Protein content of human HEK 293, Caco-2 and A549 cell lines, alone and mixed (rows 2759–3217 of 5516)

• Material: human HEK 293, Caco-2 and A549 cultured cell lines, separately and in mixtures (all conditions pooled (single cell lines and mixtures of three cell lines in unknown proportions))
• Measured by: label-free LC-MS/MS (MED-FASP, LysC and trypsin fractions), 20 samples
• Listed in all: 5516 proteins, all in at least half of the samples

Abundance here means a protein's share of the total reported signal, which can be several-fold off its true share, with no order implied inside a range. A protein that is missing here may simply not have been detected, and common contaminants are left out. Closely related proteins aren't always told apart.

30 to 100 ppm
Gene	Name
AATF	Protein AATF
ABHD11	sn-1-specific diacylglycerol lipase ABHD11
ACBD5	Acyl-CoA-binding domain-containing protein 5
ADI1	Acireductone dioxygenase
AFG2B	ATPase family gene 2 protein homolog B
AGAP3	Arf-GAP with GTPase, ANK repeat and PH domain-containing protein 3
AKAP17A	A-kinase anchor protein 17A
ALG5	Dolichyl-phosphate beta-glucosyltransferase
AMOT	Angiomotin
ANK3	Ankyrin-3
ANO10	Anoctamin-10
APOBEC3C	DNA dC->dU-editing enzyme APOBEC-3C
ARFIP1	Arfaptin-1
ASL	Argininosuccinate lyase
ASMTL	Probable bifunctional dTTP/UTP pyrophosphatase/methyltransferase protein
ASPSCR1	Tether containing UBX domain for GLUT4
ATG7	Ubiquitin-like modifier-activating enzyme ATG7
ATP6V1F	V-type proton ATPase subunit F
BCAT1	Branched-chain-amino-acid aminotransferase, cytosolic
BCKDHB	2-oxoisovalerate dehydrogenase subunit beta, mitochondrial
BRK1	Protein BRICK1
BROX	BRO1 domain-containing protein BROX
BYSL	Bystin
C11orf54	Ester hydrolase C11orf54
C11orf98	Uncharacterized protein C11orf98
CACNG6	Voltage-dependent calcium channel gamma-6 subunit
CAMLG	Guided entry of tail-anchored proteins factor CAMLG
CAPG	Macrophage-capping protein
CBS	Cystathionine beta-synthase
CCDC22	Coiled-coil domain-containing protein 22
CCDC97	Coiled-coil domain-containing protein 97
CD276	CD276 antigen
CD2BP2	CD2 antigen cytoplasmic tail-binding protein 2
CDK5	Cyclin-dependent kinase 5
CDK7	Cyclin-dependent kinase 7
CENPV	Centromere protein V
CERS6	Ceramide synthase 6
CHCHD4	Mitochondrial intermembrane space import and assembly protein 40
CHCHD6	MICOS complex subunit MIC25
CHD1	Chromodomain-helicase-DNA-binding protein 1
CHID1	Chitinase domain-containing protein 1
CHLSN	Protein cholesin
CHMP1B	Charged multivesicular body protein 1b
CHTOP	Chromatin target of PRMT1 protein
CIRBP	Cold-inducible RNA-binding protein
CISD1	CDGSH iron-sulfur domain-containing protein 1
CKS1B	Cyclin-dependent kinases regulatory subunit 1
CLDN6	Claudin-6
CLPTM1L	Lipid scramblase CLPTM1L
CMTR1	Cap-specific mRNA (nucleoside-2'-O-)-methyltransferase 1
CNOT9	CCR4-NOT transcription complex subunit 9
COMMD2	COMM domain-containing protein 2
COX7A2L	Cytochrome c oxidase subunit 7A2-like, mitochondrial
CTCF	Transcriptional repressor CTCF
CTSC	Dipeptidyl peptidase 1
CXADR	Coxsackievirus and adenovirus receptor
CYB5A	Cytochrome b5
CYFIP2	Cytoplasmic FMR1-interacting protein 2
CYP4F11	Cytochrome P450 4F11
DAB2	Disabled homolog 2
DCTN4	Dynactin subunit 4
DCUN1D1	DCN1-like protein 1
DDX51	ATP-dependent RNA helicase DDX51
DHODH	Dihydroorotate dehydrogenase (quinone), mitochondrial
DIDO1	Death-inducer obliterator 1
DLG1	Disks large homolog 1
DNAJC3	DnaJ homolog subfamily C member 3
DOCK1	Dedicator of cytokinesis protein 1
DOCK5	Dedicator of cytokinesis protein 5
DST	Dystonin
DUSP12	Dual specificity protein phosphatase 12
EIF2B3	Translation initiation factor eIF2B subunit gamma
EIF4E2	Eukaryotic translation initiation factor 4E type 2
ELOVL1	Very long chain fatty acid elongase 1
ELP2	Elongator complex protein 2
EMC7	Endoplasmic reticulum membrane protein complex subunit 7
EPB41L3	Band 4.1-like protein 3
ERC1	ELKS/Rab6-interacting/CAST family member 1
ETHE1	Persulfide dioxygenase ETHE1, mitochondrial
EXOSC3	Exosome complex component RRP40
FAHD2A/FAHD2B	Oxaloacetate tautomerase FAHD2A, mitochondrial
FIS1	Mitochondrial fission 1 protein
FKBP5	Peptidyl-prolyl cis-trans isomerase FKBP5
FMNL2	Formin-like protein 2
FNTA	Protein farnesyltransferase/geranylgeranyltransferase type-1 subunit alpha
FOCAD	Focadhesin
FUCA2	Plasma alpha-L-fucosidase
GAK	Cyclin-G-associated kinase
GEMIN7	Gem-associated protein 7
GET4	Golgi to ER traffic protein 4 homolog
GGCT	Gamma-glutamylcyclotransferase
GNL3L	Guanine nucleotide-binding protein-like 3-like protein
GOLGA4	Golgin subfamily A member 4
GOLGA5	Golgin subfamily A member 5
GOLM2	Protein GOLM2
GOLPH3	Golgi phosphoprotein 3
GORASP2	Golgi reassembly-stacking protein 2
GPHN	Gephyrin
GRSF1	G-rich sequence factor 1
GSDME	Gasdermin-E
GTF2A2	Transcription initiation factor IIA subunit 2
HAGH	Hydroxyacylglutathione hydrolase, mitochondrial
HAUS4	HAUS augmin-like complex subunit 4
HEATR5B	HEAT repeat-containing protein 5B
HEXIM1	Protein HEXIM1
HIP1	Huntingtin-interacting protein 1
HMGCL	Hydroxymethylglutaryl-CoA lyase, mitochondrial
HOOK3	Protein Hook homolog 3
HPCAL1	Hippocalcin-like protein 1
HSDL1	Inactive hydroxysteroid dehydrogenase-like protein 1
IGBP1	Immunoglobulin-binding protein 1
INTS13	Integrator complex subunit 13
IQGAP3	Ras GTPase-activating-like protein IQGAP3
IRF2BP1	Interferon regulatory factor 2-binding protein 1
ISG15	Ubiquitin-like protein ISG15
IWS1	Protein IWS1 homolog
KIF21A	Kinesin-like protein KIF21A
KIF23	Kinesin-like protein KIF23
KIF3B	Kinesin-like protein KIF3B
KRR1	KRR1 small subunit processome component homolog
KYAT3	Kynurenine--oxoglutarate transaminase 3
L2HGDH	L-2-hydroxyglutarate dehydrogenase, mitochondrial
LARP7	La-related protein 7
LEMD3	Inner nuclear membrane protein Man1
LMCD1	LIM and cysteine-rich domains protein 1
LNPK	Endoplasmic reticulum junction formation protein lunapark
LSM6	U6 snRNA-associated Sm-like protein LSm6
LY75	Lymphocyte antigen 75
LZIC	Protein LZIC
MAP2K2	Dual specificity mitogen-activated protein kinase kinase 2
MAP3K20	Mitogen-activated protein kinase kinase kinase 20
MAPRE2	Microtubule-associated protein RP/EB family member 2
MBD3	Methyl-CpG-binding domain protein 3
MCM3AP	Germinal-center associated nuclear protein
MED24	Mediator of RNA polymerase II transcription subunit 24
METTL3	N(6)-adenosine-methyltransferase catalytic subunit METTL3
MFGE8	Lactadherin
MGAT2	Alpha-1,6-mannosyl-glycoprotein 2-beta-N-acetylglucosaminyltransferase
MIA2	Melanoma inhibitory activity protein 2
MICOS10	MICOS complex subunit MIC10
MMUT	Methylmalonyl-CoA mutase, mitochondrial
MPHOSPH10	U3 small nucleolar ribonucleoprotein protein MPP10
MPRIP	Myosin phosphatase Rho-interacting protein
MRI1	Methylthioribose-1-phosphate isomerase
MRPL13	Large ribosomal subunit protein uL13m
MRPL3	Large ribosomal subunit protein uL3m
MRPL34	Large ribosomal subunit protein bL34m
MRPL49	Large ribosomal subunit protein mL49
MRPL53	Large ribosomal subunit protein mL53
MRPS24	Small ribosomal subunit protein uS3m
MRPS28	Small ribosomal subunit protein bS1m
MT-ND5	NADH-ubiquinone oxidoreductase chain 5
MTA3	Metastasis-associated protein MTA3
MXRA7	Matrix-remodeling-associated protein 7
MYCBP	c-Myc-binding protein
MYD88	Myeloid differentiation primary response protein MyD88
NAGLU	Alpha-N-acetylglucosaminidase
NCDN	Neurochondrin
NCEH1	Neutral cholesterol ester hydrolase 1
NCKIPSD	NCK-interacting protein with SH3 domain
NDRG1	Protein NDRG1
NDUFC2/NDUFC2-KCTD14	NADH dehydrogenase [ubiquinone] 1 subunit C2
NSA2	Ribosome biogenesis protein NSA2 homolog
NUDCD2	NudC domain-containing protein 2
NUMB	Protein numb homolog
NVL	Nuclear valosin-containing protein-like
OCIAD2	OCIA domain-containing protein 2
OCRL	Inositol polyphosphate 5-phosphatase OCRL
ORC2	Origin recognition complex subunit 2
OSBPL8	Oxysterol-binding protein-related protein 8
PARL	Presenilin-associated rhomboid-like protein, mitochondrial
PBDC1	Protein PBDC1
PBK	Lymphokine-activated killer T-cell-originated protein kinase
PBRM1	Protein polybromo-1
PDXP	Chronophin
PELO	Protein pelota homolog
PEX19/DCAF8	Peroxisomal biogenesis factor 19
PIK3C2A	Phosphatidylinositol 4-phosphate 3-kinase C2 domain-containing subunit alpha
PMM2	Phosphomannomutase 2
POLE3	DNA polymerase epsilon subunit 3
POLR1C	DNA-directed RNA polymerases I and III subunit RPAC1
POLR2G	DNA-directed RNA polymerase II subunit RPB7
POP1	Ribonucleases P/MRP protein subunit POP1
PPIE	Peptidyl-prolyl cis-trans isomerase E
PPIH	Peptidyl-prolyl cis-trans isomerase H
PPM1F	Protein phosphatase 1F
PPP1R10	Serine/threonine-protein phosphatase 1 regulatory subunit 10
PREB	Guanine nucleotide-exchange factor SEC12
PRNP	Major prion protein
PSMG1	Proteasome assembly chaperone 1
PTDSS1	Phosphatidylserine synthase 1
PTER	N-acetyltaurine hydrolase
PTK2	Focal adhesion kinase 1
PWP1	Periodic tryptophan protein 1 homolog
PXMP2	Peroxisomal membrane protein 2
PYCARD	Apoptosis-associated speck-like protein containing a CARD
QRICH1	Transcriptional regulator QRICH1
RABL6	Rab-like protein 6
RACGAP1	Rac GTPase-activating protein 1
RALA	Ras-related protein Ral-A
RFC1	Replication factor C subunit 1
RIDA	2-iminobutanoate/2-iminopropanoate deaminase
RNMT	mRNA cap guanine-N(7) methyltransferase
RRAS2	Ras-related protein R-Ras2
RSF1	Remodeling and spacing factor 1
RTCA	RNA 3'-terminal phosphate cyclase
SBNO1	Protein strawberry notch homolog 1
SCAMP2	Secretory carrier-associated membrane protein 2
SCLY	Selenocysteine lyase
SCRN1	Secernin-1
SCYL2	SCY1-like protein 2
SDC1	Syndecan-1
SDCBP	Syntenin-1
SEC16A	Protein transport protein Sec16A
SELENBP1	Methanethiol oxidase
SEPTIN10	Septin-10
SFXN4	Sideroflexin-4
SH3GLB1	Endophilin-B1
SLC16A3	Monocarboxylate transporter 4
SLC25A17	Peroxisomal membrane protein PMP34
SLC25A22	Mitochondrial glutamate carrier 1
SLC30A1	Proton-coupled zinc antiporter SLC30A1
SLC30A5	Proton-coupled zinc antiporter SLC30A5
SLC44A2	Choline transporter-like protein 2
SLC6A6	Sodium- and chloride-dependent taurine transporter
SLTM	SAFB-like transcription modulator
SMARCB1	SWI/SNF-related matrix-associated actin-dependent regulator of chromatin subfamily B member 1
SMG6	Telomerase-binding protein EST1A
SMYD5	Protein-lysine N-trimethyltransferase SMYD5
SNX3	Sorting nexin-3
SNX9	Sorting nexin-9
SPC24	Kinetochore protein Spc24
SPOUT1	28S rRNA (uridine-N(3))-methyltransferase
SPTBN2	Spectrin beta chain, non-erythrocytic 2
SQLE	Squalene monooxygenase
SREK1	Splicing regulatory glutamine/lysine-rich protein 1
STAMBP	STAM-binding protein
STK4	Serine/threonine-protein kinase 4
STX7	Syntaxin-7
SURF1	Surfeit locus protein 1
SYNE1	Nesprin-1
SYNE2	Nesprin-2
TACC2	Transforming acidic coiled-coil-containing protein 2
TAP1	Antigen peptide transporter 1
TATDN1	Deoxyribonuclease TATDN1
TBC1D13	TBC1 domain family member 13
TBC1D17	TBC1 domain family member 17
TBC1D5	TBC1 domain family member 5
TFIP11	Tuftelin-interacting protein 11
THADA	tRNA (32-2'-O)-methyltransferase regulator THADA
THG1L	Probable tRNA(His) guanylyltransferase
THOC7	THO complex subunit 7
THUMPD3	tRNA (guanine(6)-N(2))-methyltransferase THUMP3
THYN1	Thymocyte nuclear protein 1
TIMM29	Mitochondrial import inner membrane translocase subunit Tim29
TK1	Thymidine kinase, cytosolic
TMEM167A	Protein kish-A
TMEM201	Transmembrane protein 201
TMEM41A	Transmembrane protein 41A
TMEM63A	Mechanosensitive cation channel TMEM63A
TMEM9	Proton-transporting V-type ATPase complex assembly regulator TMEM9
TOMM20	Mitochondrial import receptor subunit TOM20 homolog
TOR1AIP2	Torsin-1A-interacting protein 2
TP53	Cellular tumor antigen p53
TRADD	Tumor necrosis factor receptor type 1-associated DEATH domain protein
TRIR	Telomerase RNA component interacting RNase
TRMT1	tRNA (guanine(26)-N(2))-dimethyltransferase
TSEN34	tRNA-splicing endonuclease subunit Sen34
TSPAN15	Tetraspanin-15
TSPYL1	Testis-specific Y-encoded-like protein 1
TTC4	Tetratricopeptide repeat protein 4
TXLNG	Gamma-taxilin
UBE3A	Ubiquitin-protein ligase E3A
UBE4B	Ubiquitin conjugation factor E4 B
UBLCP1	Ubiquitin-like domain-containing CTD phosphatase 1
UCHL3	Ubiquitin carboxyl-terminal hydrolase isozyme L3
UCK2	Uridine-cytidine kinase 2
USP22	Ubiquitin carboxyl-terminal hydrolase 22
UTP11	Probable U3 small nucleolar RNA-associated protein 11
UTP18	U3 small nucleolar RNA-associated protein 18 homolog
UTP25	U3 small nucleolar RNA-associated protein 25 homolog
VAMP8	Vesicle-associated membrane protein 8
WASHC2C	WASH complex subunit 2C
WASL	Actin nucleation-promoting factor WASL
WBP2	WW domain-binding protein 2
WDR33	pre-mRNA 3' end processing protein WDR33
WDR5	WD repeat-containing protein 5
WDR55	WD repeat-containing protein 55
WRNIP1	ATPase WRNIP1
XPNPEP3	Xaa-Pro aminopeptidase 3
YIPF3	Protein YIPF3
YKT6	Synaptobrevin homolog YKT6
YY1	Transcriptional repressor protein YY1
ZC3HC1	Zinc finger C3HC-type protein 1
ZFYVE26	Zinc finger FYVE domain-containing protein 26
ZNF512	Zinc finger protein 512

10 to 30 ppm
Gene name	Protein name
AACS	Acetoacetyl-CoA synthetase
ACP2	Lysosomal acid phosphatase
AKAP1	A-kinase anchor protein 1, mitochondrial
AKR1D1	Aldo-keto reductase family 1 member D1
ALG10/ALG10B	Dol-P-Glc:Glc(2)Man(9)GlcNAc(2)-PP-Dol alpha-1,2-glucosyltransferase
ALG6	Dolichyl pyrophosphate Man9GlcNAc2 alpha-1,3-glucosyltransferase
ATP13A1	Endoplasmic reticulum transmembrane helix translocase
BPNT2	Golgi-resident adenosine 3',5'-bisphosphate 3'-phosphatase
CAP2	Adenylyl cyclase-associated protein 2
CDK11B	Cyclin-dependent kinase 11B
CEP170	Centrosomal protein of 170 kDa
CHMP1A	Charged multivesicular body protein 1a
CHMP2B	Charged multivesicular body protein 2b
CHTF18	Chromosome transmission fidelity protein 18 homolog
CLCN7	H(+)/Cl(-) exchange transporter 7
CNOT11	CCR4-NOT transcription complex subunit 11
CNOT3	CCR4-NOT transcription complex subunit 3
COG8	Conserved oligomeric Golgi complex subunit 8
COPS7B	COP9 signalosome complex subunit 7b
COQ8A	Atypical kinase COQ8A, mitochondrial
CTPS2	CTP synthase 2
DBR1	Lariat debranching enzyme
DBT	Lipoamide acyltransferase component of branched-chain alpha-keto acid dehydrogenase complex, mitochondrial
DCAKD	Dephospho-CoA kinase domain-containing protein
DEGS1	Sphingolipid delta(4)-desaturase DES1
DHTKD1	2-oxoadipate dehydrogenase complex component E1
DIAPH2	Protein diaphanous homolog 2
DIS3L2	DIS3-like exonuclease 2
DMAC1	Distal membrane-arm assembly complex protein 1
DPY19L1	Protein C-mannosyl-transferase DPY19L1
DR1	Protein Dr1
DYNLL2	Dynein light chain 2, cytoplasmic
ECE1	Endothelin-converting enzyme 1
EEFSEC	Selenocysteine-specific elongation factor
EPS15	Epidermal growth factor receptor substrate 15
EXOSC9	Exosome complex component RRP45
FAF1	FAS-associated factor 1
FAM169A	Soluble lamin-associated protein of 75 kDa
FARP1	FERM, ARHGEF and pleckstrin domain-containing protein 1
FIP1L1	Pre-mRNA 3'-end-processing factor FIP1
FNDC3A	Fibronectin type-III domain-containing protein 3A
GATB	Glutamyl-tRNA(Gln) amidotransferase subunit B, mitochondrial
GCC2	GRIP and coiled-coil domain-containing protein 2
GCDH	Glutaryl-CoA dehydrogenase, mitochondrial
GOSR1	Golgi SNAP receptor complex member 1
GTF2H4	General transcription factor IIH subunit 4
HECTD3	E3 ubiquitin-protein ligase HECTD3
HERC4	Probable E3 ubiquitin-protein ligase HERC4
HLA-C	HLA class I histocompatibility antigen, C alpha chain
HMBS	Porphobilinogen deaminase
HOOK1	Protein Hook homolog 1
HPS6	BLOC-2 complex member HPS6
HYPK	Huntingtin-interacting protein K
IMP4	U3 small nucleolar ribonucleoprotein protein IMP4
IMPDH1	Inosine-5'-monophosphate dehydrogenase 1
INPPL1	Phosphatidylinositol 3,4,5-trisphosphate 5-phosphatase 2
IRF2BP2	Interferon regulatory factor 2-binding protein 2
ITGB4	Integrin beta-4
KATNA1	Katanin p60 ATPase-containing subunit A1
KIF3A	Kinesin-like protein KIF3A
LPGAT1	Acyl-CoA:lysophosphatidylglycerol acyltransferase 1
LRRFIP2	Leucine-rich repeat flightless-interacting protein 2
MAN2B1	Lysosomal alpha-mannosidase
MAPK3	Mitogen-activated protein kinase 3
MEST	Mesoderm-specific transcript homolog protein
MFAP1	Microfibrillar-associated protein 1
MGME1	Mitochondrial genome maintenance exonuclease 1
MIF4GD	MIF4G domain-containing protein
MISP	Mitotic interactor and substrate of PLK1
MRPL9	Large ribosomal subunit protein bL9m
MRPS10	Small ribosomal subunit protein uS10m
MRPS15	Small ribosomal subunit protein uS15m
MRS2	Magnesium transporter MRS2 homolog, mitochondrial
MT-CYB	Cytochrome b
MTHFS	5-formyltetrahydrofolate cyclo-ligase
NAA35	N-alpha-acetyltransferase 35, NatC auxiliary subunit
NAT14	Probable N-acetyltransferase 14
NDUFA3	NADH dehydrogenase [ubiquinone] 1 alpha subcomplex subunit 3
NDUFB11	NADH dehydrogenase [ubiquinone] 1 beta subcomplex subunit 11, mitochondrial
NDUFB5	NADH dehydrogenase [ubiquinone] 1 beta subcomplex subunit 5, mitochondrial
NDUFS4	NADH dehydrogenase [ubiquinone] iron-sulfur protein 4, mitochondrial
NEDD4L	E3 ubiquitin-protein ligase NEDD4-like
NELFA	Negative elongation factor A
NOSIP	Nitric oxide synthase-interacting protein
NT5C	5'(3')-deoxyribonucleotidase, cytosolic type
NUDT16L1	Tudor-interacting repair regulator protein
PAF1	RNA polymerase II-associated factor 1 homolog
PAK1IP1	p21-activated protein kinase-interacting protein 1
PALS2	Protein PALS2
PCCA	Propionyl-CoA carboxylase alpha chain, mitochondrial
PCCB	Propionyl-CoA carboxylase beta chain, mitochondrial
PEX3	Peroxisomal biogenesis factor 3
PFKFB3	6-phosphofructo-2-kinase/fructose-2,6-bisphosphatase 3
PHKG2	Phosphorylase b kinase gamma catalytic chain, liver/testis isoform
PIR	Pirin
POLA1	DNA polymerase alpha catalytic subunit
POLR2D	DNA-directed RNA polymerase II subunit RPB4
PPIL1	Peptidyl-prolyl cis-trans isomerase-like 1
PPL	Periplakin
PPM1B	Protein phosphatase 1B
PPP2CA	Serine/threonine-protein phosphatase 2A catalytic subunit alpha isoform
PPP2R5A	Serine/threonine-protein phosphatase 2A 56 kDa regulatory subunit alpha isoform
PPP4R3B	Serine/threonine-protein phosphatase 4 regulatory subunit 3B
PRIM2	DNA primase large subunit
PRMT3	Protein arginine N-methyltransferase 3
PRPF38B	Pre-mRNA-splicing factor 38B
PRPSAP1	Phosphoribosyl pyrophosphate synthase-associated protein 1
PSMD9	26S proteasome non-ATPase regulatory subunit 9
PUDP	Pseudouridine-5'-phosphatase
RAB12	Ras-related protein Rab-12
RALGAPB	Ral GTPase-activating protein subunit beta
RAP1GDS1	Rap1 GTPase-GDP dissociation stimulator 1
RBBP5	Retinoblastoma-binding protein 5
RHOT1	Mitochondrial Rho GTPase 1
RICTOR	Rapamycin-insensitive companion of mTOR
RNF214	RING finger protein 214
RPP30	Ribonuclease P protein subunit p30
RRP8	Ribosomal RNA-processing protein 8
RSAD1	Radical S-adenosyl methionine domain-containing protein 1, mitochondrial
RSL24D1	Probable ribosome biogenesis protein RLP24
RTKN	Rhotekin
SAFB2	Scaffold attachment factor B2
SAMD1	Sterile alpha motif domain-containing protein 1
SEC24B	Protein transport protein Sec24B
SH3KBP1	SH3 domain-containing kinase-binding protein 1
SIRT3	NAD-dependent protein deacetylase sirtuin-3, mitochondrial
SLC27A4	Long-chain fatty acid transport protein 4
SLC35B1	Solute carrier family 35 member B1
SLC67A1	Solute carrier family 67 member A1
SLX9	Ribosome biogenesis protein SLX9 homolog
SNX27	Sorting nexin-27
SRSF4	Serine/arginine-rich splicing factor 4
SUMF2	Inactive C-alpha-formylglycine-generating enzyme 2
SUN1	SUN domain-containing protein 1
SYVN1	E3 ubiquitin-protein ligase synoviolin
TEX264	Testis-expressed protein 264
TIMM8B	Mitochondrial import inner membrane translocase subunit Tim8 B
TIMMDC1	Complex I assembly factor TIMMDC1, mitochondrial
TMED3	Transmembrane emp24 domain-containing protein 3
TMEM165	Putative divalent cation/proton antiporter TMEM165
TMEM30A	Cell cycle control protein 50A
TNFAIP2	Tumor necrosis factor alpha-induced protein 2
TNKS1BP1	182 kDa tankyrase-1-binding protein
TRAPPC5	Trafficking protein particle complex subunit 5
TRMT2A	tRNA (uracil-5-)-methyltransferase homolog A
TRNT1	CCA tRNA nucleotidyltransferase 1, mitochondrial
TSPAN14	Tetraspanin-14
TXNDC9	Thioredoxin domain-containing protein 9
TYMS	Thymidylate synthase
UBE2Q1	Ubiquitin-conjugating enzyme E2 Q1
UBL5	Ubiquitin-like protein 5
USP8	Ubiquitin carboxyl-terminal hydrolase 8
VPS35L	VPS35 endosomal protein-sorting factor-like
VPS36	Vacuolar protein-sorting-associated protein 36
VPS52	Vacuolar protein sorting-associated protein 52 homolog
WDR4	tRNA (guanine-N(7)-)-methyltransferase non-catalytic subunit WDR4
WDR6	tRNA (34-2'-O)-methyltransferase regulator WDR6
XRCC1	DNA repair protein XRCC1
YLPM1	YLP motif-containing protein 1
ZCCHC3	Zinc finger CCHC domain-containing protein 3
ZMYM3	Zinc finger MYM-type protein 3
ZNHIT2	Zinc finger HIT domain-containing protein 2
ZNRD2	Protein ZNRD2